# SEC22B, SEC22 homolog B, vesicle trafficking protein (gene/pseudogene) in Canis lupus

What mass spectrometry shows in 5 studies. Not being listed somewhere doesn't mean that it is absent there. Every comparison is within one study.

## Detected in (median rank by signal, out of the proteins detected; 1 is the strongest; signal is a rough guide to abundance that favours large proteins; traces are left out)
- endothelial colony-forming cells  rank 1100 of 7200 (1 study)
- mammary tumor  rank 780 of 2000 (1 study)
- MDCK cells (Canis lupus familiaris with Influenza A virus)  rank 710 of 1300 (1 study)
- SI-6 cells (Canis lupus familiaris with Influenza A virus)  rank 720 of 1300 (1 study)

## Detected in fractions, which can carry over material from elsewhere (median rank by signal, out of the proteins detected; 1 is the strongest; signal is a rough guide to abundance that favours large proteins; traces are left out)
- jejunum, mucus  rank 440 of 3500 (1 study)
- duodenum, mucus  rank 720 of 3300 (1 study)
- distal colon, mucus  rank 970 of 3600 (1 study)
- proximal colon, mucus  rank 950 of 3200 (1 study)

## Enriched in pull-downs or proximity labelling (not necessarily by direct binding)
- anti-GFP pull-downs from MDCK-C7 cells expressing tagged human claudins or GFP | claudin 10b pull-down vs GFP alone | 2.3-fold (n=4)
- anti-GFP pull-downs from MDCK-C7 cells expressing tagged human claudins or GFP | claudin 11 pull-down vs GFP alone | 2.1-fold (n=4)
- anti-GFP pull-downs from MDCK-C7 cells expressing tagged human claudins or GFP | claudin 12 pull-down vs GFP alone | 2.7-fold (n=4)
- anti-GFP pull-downs from MDCK-C7 cells expressing tagged human claudins or GFP | claudin 15 pull-down vs GFP alone | 2.7-fold (n=4)
- anti-GFP pull-downs from MDCK-C7 cells expressing tagged human claudins or GFP | claudin 5 pull-down vs GFP alone | 2-fold (n=4)